Tlr12 (Toll-like receptor 12) in Mus musculus

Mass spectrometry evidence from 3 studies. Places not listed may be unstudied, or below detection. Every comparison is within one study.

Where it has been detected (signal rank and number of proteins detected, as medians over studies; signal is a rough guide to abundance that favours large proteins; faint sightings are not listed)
- MutuDC cells — rank 800 of 6400 (1 study)
- microglia — rank 4400 of 7400 (1 study)
- spinal cord macrophages — rank 5700 of 8400 (1 study)

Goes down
- CpG vs mock [MutuDC dendritic cell line from mouse]: 17× (n=3)

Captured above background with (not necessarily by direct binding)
- biotin added vs no biotin, after yeast cell uptake [streptavidin pull-downs from mouse MuTuDC dendritic cells expressing TurboID-IRAP]: 13× (n=4)